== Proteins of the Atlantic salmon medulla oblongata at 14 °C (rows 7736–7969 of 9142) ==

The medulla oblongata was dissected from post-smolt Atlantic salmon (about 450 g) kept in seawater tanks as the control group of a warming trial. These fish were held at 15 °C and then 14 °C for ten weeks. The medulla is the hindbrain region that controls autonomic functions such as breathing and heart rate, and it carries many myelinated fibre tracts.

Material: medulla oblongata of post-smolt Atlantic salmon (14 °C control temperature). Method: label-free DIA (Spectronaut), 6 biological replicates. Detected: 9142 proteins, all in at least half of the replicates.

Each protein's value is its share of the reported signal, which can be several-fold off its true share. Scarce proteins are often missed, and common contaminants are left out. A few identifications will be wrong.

Nucleoplasmin-like protein NO29 (NO29): 3.8 ppm; Cytokine receptor-like factor 3 (CRLF3): 3.8 ppm; Glutamate receptor (LOC106604216): 3.8 ppm; BCL2-associated athanogene 6 (LOC106605214): 3.8 ppm; Cysteine protease (atg4c): 3.8 ppm; Ankyrin repeat domain-containing protein 13D-like isoform X1 (LOC106611792): 3.8 ppm; Testican-1-like isoform X1 (LOC106611816): 3.8 ppm; RBR-type E3 ubiquitin transferase (LOC106566786): 3.8 ppm; Follistatin-related protein 5-like isoform X1 (LOC106604535): 3.8 ppm; Galectin (LOC106603287): 3.8 ppm; Rho guanine nucleotide exchange factor 2-like isoform X1 (LOC106588550): 3.8 ppm; HECT-type E3 ubiquitin transferase (LOC106562216): 3.8 ppm; Phosphatidylinositol 4-kinase alpha-like (LOC106568281): 3.8 ppm; Ectonucleotide pyrophosphatase/phosphodiesterase family member 3-like (LOC106571209): 3.8 ppm; BAI1-associated protein 3-like (LOC106607357): 3.8 ppm; Histone deacetylase 10 isoform X1 (hdac10): 3.8 ppm; Poly [ADP-ribose] polymerase (parp2): 3.8 ppm; Dedicator of cytokinesis protein 3-like (LOC106566212): 3.8 ppm; Nucleobindin-2-like (LOC106584632): 3.8 ppm; Cell surface glycoprotein MUC18 isoform X1 (mcam): 3.8 ppm; Phosphatidylcholine-sterol acyltransferase-like (LOC106573639): 3.8 ppm; Low-density lipoprotein receptor-related protein 1-like (LOC106572662): 3.8 ppm; N-terminal Xaa-Pro-Lys N-methyltransferase 1 isoform X1 (ntmt1): 3.8 ppm; Telomerase protein component 1 (tep1): 3.8 ppm.
39S ribosomal protein L30, mitochondrial (RM30): 3.7 ppm; Otoferlin-like (LOC106608042): 3.7 ppm; Uncharacterized protein isoform X1 (LOC106603541): 3.7 ppm; ribonuclease Z (LOC106606945): 3.7 ppm; Ankyrin repeat and LEM domain-containing protein 2-like (LOC106580463): 3.7 ppm; FYVE, RhoGEF and PH domain-containing protein 6-like (LOC106576296): 3.7 ppm; Fibrinogen alpha chain-like (LOC106608433): 3.7 ppm; 26S protease regulatory subunit 4 (PRS4): 3.7 ppm; ATP-sensitive inward rectifier potassium channel 11 (IRK11): 3.7 ppm; YTH domain-containing family protein (LOC106566592): 3.7 ppm; WD repeat and FYVE domain-containing protein 3-like (LOC106595884): 3.7 ppm; Replication factor C subunit 2 (RFC2): 3.7 ppm; E3 ubiquitin-protein ligase (LOC106566898): 3.7 ppm; Retinol dehydrogenase 10-A-like (LOC106590669): 3.7 ppm; Catenin delta-2-like (LOC106578459): 3.7 ppm; Putative monooxygenase p33MONOX (kiaa1191): 3.7 ppm; Sister chromatid cohesion protein PDS5 homolog A-like (LOC106594457): 3.7 ppm; ELKS/Rab6-interacting/CAST family member 1-like (LOC106576657): 3.7 ppm; Nitrilase homolog 1 (nit1): 3.7 ppm; ATP-binding cassette sub-family A member 5-like isoform X1 (LOC106612075): 3.7 ppm; Tubulin--tyrosine ligase-like protein 12 isoform X1 (ttll12): 3.7 ppm; Cadherin-2-like (LOC106584192): 3.7 ppm; CTD small phosphatase-like protein 2-A (LOC106561755): 3.7 ppm; Phosphoethanolamine N-methyltransferase 3 (PEAM3): 3.7 ppm.
Splicing factor 3B subunit 4-like (LOC106570187): 3.7 ppm; Peptidyl-prolyl cis-trans isomerase (LOC106580199): 3.7 ppm; F-box/WD repeat-containing protein 11 (FBW1B): 3.7 ppm; Transcription elongation factor spt6 (LOC106581197): 3.7 ppm; Actin-binding LIM protein 1-like isoform X1 (LOC106576884): 3.7 ppm; non-specific serine/threonine protein kinase (LOC106571559): 3.7 ppm; RanBP-type and C3HC4-type zinc finger-containing protein 1 (LOC106590417): 3.7 ppm; Metastasis-associated protein MTA2-like isoform X1 (LOC106608586): 3.7 ppm; Zinc finger RNA-binding protein-like isoform X1 (LOC106613677): 3.7 ppm; procollagen-lysine 5-dioxygenase (plod1): 3.7 ppm; Inactive dipeptidyl peptidase 10-like isoform X1 (LOC106575263): 3.6 ppm; MIC1 protein isoform X1 (mic1): 3.6 ppm; Leucine zipper protein 1-like isoform X1 (LOC106610673): 3.6 ppm; Voltage-dependent P/Q-type calcium channel subunit alpha-1A-like (LOC106592565): 3.6 ppm; MAGUK p55 subfamily member 2-like isoform X1 (LOC106578315): 3.6 ppm; phosphoinositide 5-phosphatase (LOC106583242): 3.6 ppm; Protein arginine N-methyltransferase 8-B-like (LOC106573178): 3.6 ppm; tRNA-dihydrouridine(47) synthase (DUS3L): 3.6 ppm; Protein argonaute-4 (LOC106570038): 3.6 ppm; AMP deaminase (LOC106562104): 3.6 ppm; Disks large-associated protein 4-like isoform X1 (LOC106565221): 3.6 ppm; Staphylococcal nuclease domain-containing protein 1-like (LOC106609571): 3.6 ppm; Uridylate-specific endoribonuclease (LOC106561416): 3.6 ppm; THO complex subunit 6 homolog (LOC106600718): 3.6 ppm.
E3 ubiquitin-protein ligase UBR5-like isoform X1 (LOC106579145): 3.6 ppm; Receptor-type tyrosine-protein phosphatase-like N (LOC106593764): 3.6 ppm; Neurexin-1-like isoform X1 (LOC106608688): 3.6 ppm; F-box only protein 7-like (LOC106594412): 3.6 ppm; LIM zinc-binding domain-containing Nebulette-like (LOC106568663): 3.6 ppm; SWI/SNF complex subunit SMARCC2-like isoform X1 (LOC106583239): 3.6 ppm; protein-tyrosine-phosphatase (LOC106593735): 3.6 ppm; Mimitin, mitochondrial (ndufaf2): 3.6 ppm; Histone deacetylase complex subunit SAP18 (SAP18): 3.6 ppm; Brain-specific angiogenesis inhibitor 3 (adgrb3): 3.6 ppm; Reticulocalbin-3 isoform X1 (rcn3): 3.6 ppm; propionate--CoA ligase (acss3): 3.6 ppm; Transmembrane protein 245-like (LOC106606105): 3.6 ppm; Elongator complex protein 2 (elp2): 3.6 ppm; NEDD8-activating enzyme E1 catalytic subunit-like isoform X1 (LOC106572411): 3.6 ppm; inorganic diphosphatase (IPYR2): 3.6 ppm; RING-type E3 ubiquitin transferase (LOC106612137): 3.6 ppm; PAN2-PAN3 deadenylation complex catalytic subunit PAN2 (pan2): 3.6 ppm; Ubiquitin-associated protein 2 isoform X1 (ubap2): 3.6 ppm; Neurexin-1a isoform X1 (LOC106611148): 3.6 ppm; Malectin-like (LOC106585496): 3.6 ppm; Connector enhancer of kinase suppressor of ras 2-like isoform X1 (LOC106603396): 3.6 ppm; Protein spire homolog 1-like isoform X1 (LOC106579115): 3.6 ppm; Neuroendocrine protein 7B2 (7B2): 3.6 ppm.
Mitochondrial import inner membrane translocase subunit TIM44 (LOC106613715): 3.6 ppm; Succinate dehydrogenase [ubiquinone] iron-sulfur subunit, mitochondrial (LOC106566856): 3.6 ppm; Voltage-gated potassium channel subunit beta-2-like isoform X1 (LOC106603097): 3.6 ppm; RNA-binding protein with serine-rich domain 1-like (LOC106579022): 3.6 ppm; Beta-crystallin B1 (crybb1): 3.6 ppm; Disco-interacting protein 2 homolog C-like (LOC106579490): 3.6 ppm; F-box-like/WD repeat-containing protein TBL1X (LOC106586619): 3.6 ppm; Calmin-like isoform X1 (LOC106611269): 3.6 ppm; Dysferlin-like isoform X1 (LOC106578149): 3.6 ppm; Transcription factor p65-like (LOC106577543): 3.6 ppm; Chondroitin sulfate proteoglycan 4 (cspg4): 3.6 ppm; Kinesin-like protein (LOC106566426): 3.6 ppm; Coagulation factor IX (f9): 3.6 ppm; Coiled-coil and C2 domain-containing protein 1B-like (LOC106591284): 3.6 ppm; Ephrin-B1-like (LOC106603306): 3.6 ppm; Microtubule-associated protein 6 homolog isoform X1 (LOC106600586): 3.6 ppm; Interferon regulatory factor 3 isoform X2 (irf-3): 3.6 ppm; Abhydrolase domain-containing protein 4-like isoform X1 (LOC106569475): 3.5 ppm; Lactose-binding lectin l-2 (ssl-2): 3.5 ppm; 60S ribosomal protein L3 (RL3): 3.5 ppm; Ankyrin repeat and SAM domain-containing protein 1A-like isoform X1 (LOC106566912): 3.5 ppm; Protein FAM65B isoform X1 (fam65b): 3.5 ppm; Probable C-mannosyltransferase DPY19L1 (LOC106581155): 3.5 ppm; Tyrosine-protein phosphatase non-receptor type 9 isoform X1 (ptpn9): 3.5 ppm.
Lysosomal membrane glycoprotein 2 precursor (LAMP2): 3.5 ppm; Band 4.1-like protein 5 isoform X1 (e41l5): 3.5 ppm; TBC1 domain family member 10B-like (LOC106606899): 3.5 ppm; Ashwin (cssa25h2orf49): 3.5 ppm; Leukocyte cell-derived chemotaxin-2-like isoform X1 (LOC106604583): 3.5 ppm; Ubiquitin-associated protein 2-like isoform X1 (LOC106580079): 3.5 ppm; Cytohesin-3 (cyth3): 3.5 ppm; Neuronal pentraxin-1 (LOC100380627): 3.5 ppm; Speckle targeted PIP5K1A-regulated poly(A) polymerase (tut1): 3.5 ppm; Transcription initiation factor TFIID subunit 12 (TAF12): 3.5 ppm; Protein AMBP (LOC100136563): 3.5 ppm; TBC1 domain family member 20-like (LOC106565398): 3.5 ppm; Ran-binding protein 3-like isoform X1 (LOC106569622): 3.5 ppm; Phosphatidylinositol 4-kinase type 2 (P4K2A): 3.5 ppm; Probable G-protein coupled receptor 158 (gpr158): 3.5 ppm; Phosphatidylinositol transfer protein alpha isoform-like (LOC106612658): 3.5 ppm; SWI/SNF-related matrix-associated actin-dependent regulator of chromatin subfamily E member 1-like isoform X1 (LOC106601263): 3.5 ppm; Leucine-rich repeat and fibronectin type III domain-containing protein 1-like protein (LOC106580720): 3.5 ppm; 60S ribosomal export protein NMD3 (nmd3): 3.5 ppm; Eukaryotic translation initiation factor 4E-1A (eif4e1a): 3.5 ppm; Cadherin-2-like (LOC106560349): 3.5 ppm; Protein prune homolog isoform X1 (LOC106588342): 3.5 ppm; Sorting nexin-8 isoform X1 (snx8): 3.5 ppm; Metabotropic glutamate receptor 5-like isoform X3 (LOC106581415): 3.5 ppm.
Alpha/beta hydrolase domain-containing protein 17C (LOC106562647): 3.5 ppm; Muscleblind-like protein 2a isoform X1 (LOC106586265): 3.5 ppm; Testis-expressed sequence 2 protein-like isoform X1 (LOC106601758): 3.5 ppm; Homer protein homolog 1-like isoform X1 (LOC106568100): 3.5 ppm; Zinc transporter ZIP10 isoform X1 (slc39a10): 3.5 ppm; Ras-related protein Rab-22A (RB22A): 3.5 ppm; Actin-related protein 5 (actr5): 3.5 ppm; Choline O-acetyltransferase-like (LOC106589926): 3.5 ppm; 60S ribosomal protein L37a (RL37A): 3.5 ppm; Citron Rho-interacting kinase-like isoform X1 (LOC106585475): 3.5 ppm; Nuclear pore complex protein Nup160 (nup160): 3.5 ppm; rRNA methyltransferase 1, mitochondrial (mrm1): 3.5 ppm; THO complex subunit 4-like (LOC106606979): 3.5 ppm; UBX domain-containing protein 8 isoform X1 (ubxn8): 3.5 ppm; Calumenin-B-like (LOC106561219): 3.5 ppm; RNA polymerase II-associated protein 1 (rpap1): 3.4 ppm; Protein DPCD (DPCD): 3.4 ppm; Multifunctional fusion protein (LOC106611384): 3.4 ppm; Malonyl CoA-acyl carrier protein transacylase, mitochondrial (FABD): 3.4 ppm; RNA-binding protein 47 (LOC106570794): 3.4 ppm; Nuclear pore complex protein Nup155-like isoform X1 (LOC106563918): 3.4 ppm; Tyrosine-protein kinase receptor (LOC106580092): 3.4 ppm; Uncharacterized aarF domain-containing protein kinase 2 (adck2): 3.4 ppm; Apoptosis-inducing factor 3-like (LOC106580115): 3.4 ppm.
Nuclear transcription factor Y subunit gamma isoform X1 (nfyc): 3.4 ppm; Uncharacterized protein C7orf43 homolog (cssa10h7orf43): 3.4 ppm; Laminin subunit beta-2-like isoform X1 (LOC106572101): 3.4 ppm; Potassium channel subfamily T member 1-like (LOC106579798): 3.4 ppm; Uveal autoantigen with coiled-coil domains and ankyrin repeats protein-like (LOC106587861): 3.4 ppm; Queuine tRNA-ribosyltransferase accessory subunit 2 (qtrtd1): 3.4 ppm; Ubiquitin-associated protein 2-like isoform X7 (LOC106585693): 3.4 ppm; C2 calcium-dependent domain-containing protein 4C-like (LOC106569510): 3.4 ppm; Butyrophilin subfamily 2 member A1-like (LOC106577369): 3.4 ppm; Phosphodiesterase (LOC106564111): 3.4 ppm; Cyclin-dependent kinase 16-like (LOC106566538): 3.4 ppm; Ras-specific guanine nucleotide-releasing factor RalGPS2-like isoform X1 (LOC106584283): 3.4 ppm; Nectin-3-like (LOC106586639): 3.4 ppm; PH and SEC7 domain-containing protein 1-like isoform X1 (LOC106589263): 3.4 ppm; Fasciculation and elongation protein zeta-1 (FEZ1): 3.4 ppm; UPF0577 protein KIAA1324-like isoform X1 (LOC106576290): 3.4 ppm; HIV Tat-specific factor 1 (htatsf1): 3.4 ppm; Wiskott-Aldrich syndrome protein family member (LOC106579509): 3.4 ppm; Leucine-rich repeat-containing protein 1-like (LOC106589808): 3.4 ppm; Sesquipedalian (LOC106584971): 3.4 ppm; Transmembrane protein 263-like (LOC106565114): 3.4 ppm; Histone-binding protein N1/N2-like isoform X1 (LOC106560435): 3.4 ppm; Proteasome subunit alpha type (LOC106569175): 3.4 ppm; ubiquitinyl hydrolase 1 (LOC106565123): 3.4 ppm.
mitogen-activated protein kinase kinase kinase (map3k5): 3.4 ppm; Signal transducer and activator of transcription (LOC106567004): 3.4 ppm; Cytoplasmic polyadenylation element-binding protein 4-like isoform X1 (LOC106604296): 3.4 ppm; Radial spoke head 1 homolog (RSPH1): 3.4 ppm; Stress-activated protein kinase JNK (LOC106589346): 3.4 ppm; Regulator of G-protein signaling 20-like (LOC106590152): 3.4 ppm; N-alpha-acetyltransferase 40 (naa40): 3.4 ppm; Neuroligin-1-like isoform X1 (LOC106584306): 3.4 ppm; Disco-interacting protein 2 homolog C-like (LOC106568825): 3.4 ppm; Calpain-1 catalytic subunit-like (LOC106563699): 3.4 ppm; Bromodomain-containing protein 3-like isoform X1 (LOC106565369): 3.4 ppm; Phosphorylated adapter RNA export protein (phax): 3.4 ppm; Caskin-1-like (LOC106593465): 3.4 ppm; Serine/threonine-protein kinase 32C-like isoform X1 (LOC106576771): 3.3 ppm; OCIA domain-containing protein 1 (LOC106560260): 3.3 ppm; Apoptosis-stimulating of p53 protein 1 isoform X1 (ppp1r13b): 3.3 ppm; Protein NDRG4 isoform X1 (LOC106573649): 3.3 ppm; Arf-GAP with GTPase, ANK repeat and PH domain-containing protein 1-like isoform X1 (LOC106567079): 3.3 ppm; VPS10 domain-containing receptor SorCS2 isoform X1 (sorcs2): 3.3 ppm; COUP transcription factor 2 isoform X1 (nr2f2): 3.3 ppm; Sortilin-related receptor (sorl1): 3.3 ppm; Erlin-2-like isoform X1 (LOC106585112): 3.3 ppm; SWI/SNF-related matrix-associated actin-dependent regulator of chromatin subfamily A member 5-like isoform X1 (LOC106567799): 3.3 ppm; Contactin-associated protein-like 4 (LOC106568417): 3.3 ppm.
Protein transport protein Sec24A-like isoform X1 (LOC106603809): 3.3 ppm; Lipid phosphate phosphatase-related protein type 1 (LPPR1): 3.3 ppm; NACHT, LRR and PYD domains-containing protein 12-like (LOC106597893): 3.3 ppm; La-related protein 4-like isoform X1 (LOC106572789): 3.3 ppm; Collagen alpha-6(VI) chain-like (LOC106585541): 3.3 ppm; Protein SON-like isoform X1 (LOC106574731): 3.3 ppm; C-terminal-binding protein 1-like isoform X1 (LOC106611936): 3.3 ppm; Cip1-interacting zinc finger protein (ciz1): 3.3 ppm; Transforming acidic coiled-coil-containing protein 1-like isoform X1 (LOC106585006): 3.3 ppm; Patched domain-containing protein 3-like isoform X1 (LOC106590298): 3.3 ppm; NACHT and WD repeat domain-containing protein 2-like (LOC106608522): 3.3 ppm; Vasodilator-stimulated phosphoprotein (VASP): 3.3 ppm; BMP/retinoic acid-inducible neural-specific protein 2 (brinp2): 3.3 ppm; Netrin-1 (LOC106601316): 3.3 ppm; Charged multivesicular body protein 6-like isoform X1 (LOC106606311): 3.3 ppm; Paired amphipathic helix protein Sin3b-like isoform X1 (LOC106584312): 3.3 ppm; G-rich sequence factor 1 (GRSF1): 3.3 ppm; SH3 and multiple ankyrin repeat domains protein 1-like (LOC106594513): 3.3 ppm.